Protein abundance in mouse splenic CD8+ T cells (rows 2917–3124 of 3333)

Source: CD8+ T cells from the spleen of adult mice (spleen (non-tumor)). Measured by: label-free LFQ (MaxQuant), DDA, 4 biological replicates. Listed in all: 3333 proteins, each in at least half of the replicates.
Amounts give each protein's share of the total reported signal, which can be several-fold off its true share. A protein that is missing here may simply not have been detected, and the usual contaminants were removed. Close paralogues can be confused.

| rank | gene | name | share (ppm) | detected in |
| --- | --- | --- | --- | --- |
| 2917 | Micos13 | MICOS complex subunit MIC13 | 6.5 | 4/4 |
| 2918 | Zzef1 | Zinc finger ZZ-type and EF-hand domain-containing protein 1 | 6.5 | 4/4 |
| 2919 | Adissp | Adipose-secreted signaling protein | 6.5 | 3/4 |
| 2920 | Polr2j | DNA-directed RNA polymerase II subunit RPB11 | 6.5 | 4/4 |
| 2921 | Dtd1 | D-aminoacyl-tRNA deacylase 1 | 6.5 | 4/4 |
| 2922 | B4galt1 | Beta-1,4-galactosyltransferase 1 | 6.5 | 3/4 |
| 2923 | Sgf29 | SAGA-associated factor 29 | 6.4 | 4/4 |
| 2924 | Pdp1 | [Pyruvate dehydrogenase [acetyl-transferring]]-phosphatase 1, mitochondrial | 6.4 | 4/4 |
| 2925 | Washc4 | WASH complex subunit 4 | 6.4 | 4/4 |
| 2926 | Ptges2 | Prostaglandin E synthase 2 | 6.4 | 4/4 |
| 2927 | Tom1 | Target of Myb1 membrane trafficking protein | 6.4 | 3/4 |
| 2928 | Ankrd17 | Ankyrin repeat domain-containing protein 17 | 6.4 | 3/4 |
| 2929 | Glmn | Glomulin | 6.4 | 4/4 |
| 2930 | Myof | Myoferlin | 6.4 | 2/4 |
| 2931 | Nsmce1 | Non-structural maintenance of chromosomes element 1 homolog | 6.4 | 3/4 |
| 2932 | Fmod | Fibromodulin | 6.4 | 4/4 |
| 2933 | Timm29 | Mitochondrial import inner membrane translocase subunit Tim29 | 6.3 | 4/4 |
| 2934 | Tbx21 | T-box transcription factor TBX21 | 6.3 | 3/4 |
| 2935 | Sharpin | Sharpin | 6.3 | 3/4 |
| 2936 | Plekhf2 | Pleckstrin homology domain-containing family F member 2 | 6.3 | 2/4 |
| 2937 | Nmral1 | NmrA-like family domain-containing protein 1 | 6.3 | 2/4 |
| 2938 | Sbf1 | Myotubularin-related protein 5 | 6.3 | 3/4 |
| 2939 | Syf2 | Pre-mRNA-splicing factor SYF2 | 6.3 | 3/4 |
| 2940 | Stxbp3 | Syntaxin-binding protein 3 | 6.3 | 4/4 |
| 2941 | Ypel5 | Protein yippee-like 5 | 6.3 | 3/4 |
| 2942 | Oas1a | 2'-5'-oligoadenylate synthase 1A | 6.3 | 3/4 |
| 2943 | Tsc22d4 | TSC22 domain family protein 4 | 6.3 | 3/4 |
| 2944 | Enpp4/Enpp7 | Bis(5'-adenosyl)-triphosphatase enpp4 | 6.2 | 3/4 |
| 2945 | Ctu2 | Cytoplasmic tRNA 2-thiolation protein 2 | 6.2 | 4/4 |
| 2946 | Plekho2 | Pleckstrin homology domain-containing family O member 2 | 6.2 | 3/4 |
| 2947 | Usp25 | Ubiquitin carboxyl-terminal hydrolase 25 | 6.2 | 4/4 |
| 2948 | Rcn3 | Reticulocalbin-3 | 6.2 | 3/4 |
| 2949 | Stx7 | Syntaxin-7 | 6.2 | 3/4 |
| 2950 | Gtf3c3 | General transcription factor IIIC, polypeptide 3 | 6.2 | 4/4 |
| 2951 | Art2b | T-cell ecto-ADP-ribosyltransferase 2 | 6.2 | 3/4 |
| 2952 | Chmp2a | Charged multivesicular body protein 2a | 6.1 | 4/4 |
| 2953 | Arrdc1 | Arrestin domain-containing protein 1 | 6.1 | 4/4 |
| 2954 | Xpot | Exportin-T | 6.1 | 4/4 |
| 2955 | Scfd2 | Sec1 family domain-containing protein 2 | 6.1 | 4/4 |
| 2956 | Utp4 | U3 small nucleolar RNA-associated protein 4 homolog | 6.1 | 4/4 |
| 2957 | Ubr5 | E3 ubiquitin-protein ligase UBR5 | 6.1 | 4/4 |
| 2958 | Hars2 | Histidine--tRNA ligase, mitochondrial | 6.1 | 3/4 |
| 2959 | Rabepk | Rab9 effector protein with kelch motifs | 6.1 | 3/4 |
| 2960 | Custos | Protein CUSTOS | 6.1 | 2/4 |
| 2961 | Slc25a20 | Mitochondrial carnitine/acylcarnitine carrier protein | 6.1 | 4/4 |
| 2962 | Sike1 | Suppressor of IKBKE 1 | 6 | 4/4 |
| 2963 | Cdk4 | Cyclin-dependent kinase 4 | 6 | 2/4 |
| 2964 | Ttc9c | Tetratricopeptide repeat protein 9C | 6 | 3/4 |
| 2965 | Mrpl39 | Large ribosomal subunit protein mL39 | 6 | 3/4 |
| 2966 | Tox | Thymocyte selection-associated high mobility group box protein TOX | 6 | 3/4 |
| 2967 | Spata13 | Spermatogenesis-associated protein 13 | 6 | 3/4 |
| 2968 | Ankmy2 | Ankyrin repeat and MYND domain-containing protein 2 | 6 | 3/4 |
| 2969 | Heatr1 | HEAT repeat-containing protein 1 | 5.9 | 3/4 |
| 2970 | Dctn5 | Dynactin subunit 5 | 5.9 | 3/4 |
| 2971 | Stk39 | STE20/SPS1-related proline-alanine-rich protein kinase | 5.9 | 3/4 |
| 2972 | Ube2b | Ubiquitin-conjugating enzyme E2 B | 5.9 | 3/4 |
| 2973 | Trip12 | E3 ubiquitin-protein ligase TRIP12 | 5.9 | 4/4 |
| 2974 | Ncaph | Condensin complex subunit 2 | 5.9 | 3/4 |
| 2975 | Mov10 | Putative helicase MOV-10 | 5.9 | 4/4 |
| 2976 | Dnajb4 | DnaJ homolog subfamily B member 4 | 5.8 | 4/4 |
| 2977 | Rcor1 | REST corepressor 1 | 5.8 | 4/4 |
| 2978 | Dctn4 | Dynactin subunit 4 | 5.8 | 4/4 |
| 2979 | Morf4l1 | Mortality factor 4-like protein 1 | 5.8 | 3/4 |
| 2980 | Nr3c1 | Glucocorticoid receptor | 5.8 | 4/4 |
| 2981 | Nipbl | Nipped-B-like protein | 5.8 | 4/4 |
| 2982 | Carhsp1 | Calcium-regulated heat stable protein 1 | 5.8 | 2/4 |
| 2983 | Fuca1 | Tissue alpha-L-fucosidase | 5.8 | 3/4 |
| 2984 | Q8BGC1 | UPF0489 protein C5orf22 homolog | 5.8 | 4/4 |
| 2985 | Mau2 | MAU2 chromatid cohesion factor homolog | 5.8 | 3/4 |
| 2986 | Gns | N-acetylglucosamine-6-sulfatase | 5.8 | 4/4 |
| 2987 | Wdhd1 | WD repeat and HMG-box DNA-binding protein 1 | 5.7 | 3/4 |
| 2988 | Q8C5K5 | Uncharacterized protein CXorf38 homolog | 5.7 | 4/4 |
| 2989 | Rabgef1 | Rab5 GDP/GTP exchange factor | 5.7 | 4/4 |
| 2990 | Hmgcs1 | Hydroxymethylglutaryl-CoA synthase, cytoplasmic | 5.7 | 2/4 |
| 2991 | Nedd1 | Protein NEDD1 | 5.7 | 4/4 |
| 2992 | Ndufaf3 | NADH dehydrogenase [ubiquinone] 1 alpha subcomplex assembly factor 3 | 5.7 | 4/4 |
| 2993 | Smap1 | Stromal membrane-associated protein 1 | 5.7 | 2/4 |
| 2994 | Rsrc2 | Arginine/serine-rich coiled-coil protein 2 | 5.7 | 2/4 |
| 2995 | Abcd1 | ATP-binding cassette sub-family D member 1 | 5.6 | 3/4 |
| 2996 | Nab2 | NGFI-A-binding protein 2 | 5.6 | 4/4 |
| 2997 | Mdn1 | Midasin | 5.6 | 4/4 |
| 2998 | Unc13d | Protein unc-13 homolog D | 5.6 | 4/4 |
| 2999 | Casc3 | Protein CASC3 | 5.6 | 4/4 |
| 3000 | Git1 | ARF GTPase-activating protein GIT1 | 5.6 | 3/4 |
| 3001 | Arih2 | E3 ubiquitin-protein ligase ARIH2 | 5.6 | 4/4 |
| 3002 | Mzb1 | Marginal zone B- and B1-cell-specific protein | 5.6 | 3/4 |
| 3003 | Ppp4r1 | Serine/threonine-protein phosphatase 4 regulatory subunit 1 | 5.6 | 4/4 |
| 3004 | Map1s | Microtubule-associated protein 1S | 5.6 | 4/4 |
| 3005 | Mrpl13 | Large ribosomal subunit protein uL13m | 5.5 | 3/4 |
| 3006 | Chrac1 | Chromatin accessibility complex protein 1 | 5.5 | 3/4 |
| 3007 | Srgap2 | SLIT-ROBO Rho GTPase-activating protein 2 | 5.4 | 3/4 |
| 3008 | Exoc4 | Exocyst complex component 4 | 5.4 | 4/4 |
| 3009 | Ttc5 | Tetratricopeptide repeat protein 5 | 5.4 | 3/4 |
| 3010 | Fdx2 | Ferredoxin-2, mitochondrial | 5.4 | 4/4 |
| 3011 | Oasl1 | 2'-5'-oligoadenylate synthase-like protein 1 | 5.4 | 3/4 |
| 3012 | Rsbn1 | Lysine-specific demethylase 9 | 5.4 | 4/4 |
| 3013 | Rabgap1 | Rab GTPase-activating protein 1 | 5.4 | 3/4 |
| 3014 | Tdp1 | Tyrosyl-DNA phosphodiesterase 1 | 5.3 | 4/4 |
| 3015 | Dnajc24 | DnaJ homolog subfamily C member 24 | 5.3 | 3/4 |
| 3016 | Pds5a | Sister chromatid cohesion protein PDS5 homolog A | 5.3 | 3/4 |
| 3017 | Fmr1 | Fragile X messenger ribonucleoprotein 1 | 5.3 | 4/4 |
| 3018 | Mtmr1 | Phosphatidylinositol-3-phosphate phosphatase MTMR1 | 5.3 | 4/4 |
| 3019 | Ints1 | Integrator complex subunit 1 | 5.3 | 4/4 |
| 3020 | Pgam5 | Serine/threonine-protein phosphatase PGAM5, mitochondrial | 5.2 | 3/4 |
| 3021 | Mrps28 | Small ribosomal subunit protein bS1m | 5.2 | 3/4 |
| 3022 | Lin7c/Lin7a | Protein lin-7 homolog C | 5.2 | 3/4 |
| 3023 | Rrp9 | U3 small nucleolar RNA-interacting protein 2 | 5.2 | 3/4 |
| 3024 | Arhgef18 | Rho guanine nucleotide exchange factor 18 | 5.2 | 4/4 |
| 3025 | Smarca5 | SWI/SNF-related matrix-associated actin-dependent regulator of chromatin subfamily A member 5 | 5.2 | 4/4 |
| 3026 | Ndufaf5 | Arginine-hydroxylase NDUFAF5, mitochondrial | 5.2 | 3/4 |
| 3027 | Acad8 | Isobutyryl-CoA dehydrogenase, mitochondrial | 5.2 | 3/4 |
| 3028 | Cdk7 | Cyclin-dependent kinase 7 | 5.2 | 4/4 |
| 3029 | Ccdc50 | Coiled-coil domain-containing protein 50 | 5.2 | 4/4 |
| 3030 | Fn1 | Fibronectin | 5.2 | 4/4 |
| 3031 | Abcf2 | ATP-binding cassette sub-family F member 2 | 5.2 | 2/4 |
| 3032 | Uck1 | Uridine-cytidine kinase 1 | 5.1 | 2/4 |
| 3033 | Pde6d | Retinal rod rhodopsin-sensitive cGMP 3',5'-cyclic phosphodiesterase subunit delta | 5.1 | 3/4 |
| 3034 | Naa11 | N-alpha-acetyltransferase 11 | 5.1 | 4/4 |
| 3035 | Hsd11b1 | 11-beta-hydroxysteroid dehydrogenase 1 | 5.1 | 4/4 |
| 3036 | Top2b | DNA topoisomerase 2-beta | 5.1 | 3/4 |
| 3037 | Tpk1 | Thiamine pyrophosphokinase 1 | 5.1 | 4/4 |
| 3038 | Med23 | Mediator of RNA polymerase II transcription subunit 23 | 5.1 | 3/4 |
| 3039 | Parg | Poly(ADP-ribose) glycohydrolase | 5.1 | 4/4 |
| 3040 | Crtc2 | CREB-regulated transcription coactivator 2 | 5.1 | 2/4 |
| 3041 | Eml3 | Echinoderm microtubule-associated protein-like 3 | 5.1 | 4/4 |
| 3042 | Thumpd2 | U6 snRNA (guanine-N(2))-methyltransferase THUMPD2 | 5 | 4/4 |
| 3043 | Smyd3 | Histone-lysine N-methyltransferase SMYD3 | 5 | 3/4 |
| 3044 | Acadsb | Short/branched chain specific acyl-CoA dehydrogenase, mitochondrial | 5 | 3/4 |
| 3045 | Utp14a | U3 small nucleolar RNA-associated protein 14 homolog A | 5 | 3/4 |
| 3046 | Slc2a3 | Solute carrier family 2, facilitated glucose transporter member 3 | 5 | 3/4 |
| 3047 | Urb2 | URB2 ribosome biogenesis 2 homolog (S. cerevisiae) | 5 | 3/4 |
| 3048 | Nsmce2 | E3 SUMO-protein ligase NSE2 | 5 | 4/4 |
| 3049 | Cd44 | CD44 antigen | 5 | 3/4 |
| 3050 | Naa30 | N-alpha-acetyltransferase 30 | 5 | 4/4 |
| 3051 | Brms1 | Breast cancer metastasis-suppressor 1 homolog | 5 | 3/4 |
| 3052 | Filip1l | Filamin A-interacting protein 1-like | 4.9 | 3/4 |
| 3053 | Fhit | Bis(5'-adenosyl)-triphosphatase | 4.9 | 4/4 |
| 3054 | Tor3a | Torsin-3A | 4.9 | 3/4 |
| 3055 | Gosr1 | Golgi SNAP receptor complex member 1 | 4.9 | 2/4 |
| 3056 | Madd | MAP kinase-activating death domain protein | 4.9 | 3/4 |
| 3057 | Spg21 | Maspardin | 4.9 | 3/4 |
| 3058 | Scaf4 | SR-related and CTD-associated factor 4 | 4.9 | 3/4 |
| 3059 | Vamp7 | Vesicle-associated membrane protein 7 | 4.9 | 3/4 |
| 3060 | Taf8 | Transcription initiation factor TFIID subunit 8 | 4.9 | 3/4 |
| 3061 | Arl6ip5 | PRA1 family protein 3 | 4.9 | 4/4 |
| 3062 | Gstm1 | Glutathione S-transferase Mu 1 | 4.9 | 4/4 |
| 3063 | Ssr1 | Translocon-associated protein subunit alpha | 4.9 | 4/4 |
| 3064 | Nup42 | Nucleoporin NUP42 | 4.8 | 2/4 |
| 3065 | Ubash3b | Ubiquitin-associated and SH3 domain-containing protein B | 4.8 | 4/4 |
| 3066 | Ppm1a | Protein phosphatase 1A | 4.8 | 2/4 |
| 3067 | Rbm45 | RNA-binding protein 45 | 4.8 | 3/4 |
| 3068 | Cmc1 | COX assembly mitochondrial protein homolog | 4.8 | 2/4 |
| 3069 | Ubfd1 | Ubiquitin domain-containing protein UBFD1 | 4.8 | 3/4 |
| 3070 | Pan3 | PAN2-PAN3 deadenylation complex subunit Pan3 | 4.8 | 3/4 |
| 3071 | Dusp12 | Dual specificity protein phosphatase 12 | 4.7 | 4/4 |
| 3072 | Snx4 | Sorting nexin-4 | 4.7 | 2/4 |
| 3073 | Xpo4 | Exportin-4 | 4.7 | 3/4 |
| 3074 | Polr1f | DNA-directed RNA polymerase I subunit RPA43 | 4.7 | 4/4 |
| 3075 | Tfrc | Transferrin receptor protein 1 | 4.7 | 4/4 |
| 3076 | Ccz1 | Vacuolar fusion protein CCZ1 homolog | 4.7 | 3/4 |
| 3077 | Serhl | Serine hydrolase-like protein | 4.6 | 2/4 |
| 3078 | Cstf2t | Cleavage stimulation factor subunit 2 tau variant | 4.6 | 2/4 |
| 3079 | Nkiras2 | NF-kappa-B inhibitor-interacting Ras-like protein 2 | 4.6 | 4/4 |
| 3080 | Uros | Uroporphyrinogen-III synthase | 4.6 | 4/4 |
| 3081 | Nr2c2ap | Nuclear receptor 2C2-associated protein | 4.6 | 4/4 |
| 3082 | Hectd1 | E3 ubiquitin-protein ligase HECTD1 | 4.6 | 2/4 |
| 3083 | Ncapd2 | Condensin complex subunit 1 | 4.6 | 4/4 |
| 3084 | Osbpl7 | Oxysterol-binding protein | 4.6 | 4/4 |
| 3085 | Dnaaf5 | Dynein axonemal assembly factor 5 | 4.6 | 4/4 |
| 3086 | Cdk6 | Cyclin-dependent kinase 6 | 4.6 | 2/4 |
| 3087 | Man2b2 | Epididymis-specific alpha-mannosidase | 4.6 | 2/4 |
| 3088 | Gle1 | mRNA export factor GLE1 | 4.6 | 4/4 |
| 3089 | Icam1 | Intercellular adhesion molecule 1 | 4.5 | 2/4 |
| 3090 | Atp2b1 | Plasma membrane calcium-transporting ATPase 1 | 4.5 | 3/4 |
| 3091 | Jak1 | Tyrosine-protein kinase JAK1 | 4.5 | 3/4 |
| 3092 | Klf13 | Krueppel-like factor 13 | 4.5 | 4/4 |
| 3093 | Rabl6 | Rab-like protein 6 | 4.5 | 4/4 |
| 3094 | Mogs | Mannosyl-oligosaccharide glucosidase | 4.5 | 4/4 |
| 3095 | Stag1 | Cohesin subunit SA-1 | 4.5 | 3/4 |
| 3096 | Hibadh | 3-hydroxyisobutyrate dehydrogenase, mitochondrial | 4.5 | 4/4 |
| 3097 | Cul4a | Cullin-4A | 4.4 | 4/4 |
| 3098 | Rmc1 | Regulator of MON1-CCZ1 complex | 4.4 | 3/4 |
| 3099 | Ganc | Neutral alpha-glucosidase C | 4.4 | 4/4 |
| 3100 | Dnajc5 | DnaJ homolog subfamily C member 5 | 4.4 | 2/4 |
| 3101 | Paox | Peroxisomal N(1)-acetyl-spermine/spermidine oxidase | 4.4 | 4/4 |
| 3102 | Anapc4 | Anaphase-promoting complex subunit 4 | 4.4 | 3/4 |
| 3103 | Trappc6b | Trafficking protein particle complex subunit 6B | 4.4 | 4/4 |
| 3104 | Tax1bp1 | Tax1-binding protein 1 homolog | 4.4 | 3/4 |
| 3105 | Ncdn | Neurochondrin | 4.3 | 2/4 |
| 3106 | Cmss1 | Protein CMSS1 | 4.3 | 4/4 |
| 3107 | Pdlim7 | PDZ and LIM domain protein 7 | 4.3 | 2/4 |
| 3108 | Mrps10 | Small ribosomal subunit protein uS10m | 4.3 | 2/4 |
| 3109 | Fam162a | Protein FAM162A | 4.3 | 2/4 |
| 3110 | Itgb1 | Integrin beta-1 | 4.3 | 4/4 |
| 3111 | Pdcl | Phosducin-like protein | 4.2 | 3/4 |
| 3112 | Tmx3 | Protein disulfide-isomerase TMX3 | 4.2 | 2/4 |
| 3113 | Uvrag | UV radiation resistance-associated protein | 4.2 | 3/4 |
| 3114 | Virma | Protein virilizer homolog | 4.2 | 4/4 |
| 3115 | Hgh1 | Protein HGH1 homolog | 4.2 | 2/4 |
| 3116 | Ssbp3/Ssbp2 | Single-stranded DNA-binding protein 3 | 4.2 | 2/4 |
| 3117 | Dph7 | Diphthine methyltransferase | 4.1 | 4/4 |
| 3118 | Ftsj3 | pre-rRNA 2'-O-ribose RNA methyltransferase FTSJ3 | 4.1 | 4/4 |
| 3119 | Uap1 | UDP-N-acetylhexosamine pyrophosphorylase | 4.1 | 4/4 |
| 3120 | Trappc8 | Trafficking protein particle complex 8 | 4.1 | 2/4 |
| 3121 | Srp19 | Signal recognition particle 19 kDa protein | 4.1 | 3/4 |
| 3122 | Samd9l | Sterile alpha motif domain-containing protein 9-like | 4.1 | 2/4 |
| 3123 | Sting1 | Stimulator of interferon genes protein | 4.1 | 2/4 |
| 3124 | Pank4 | 4'-phosphopantetheine phosphatase | 4 | 4/4 |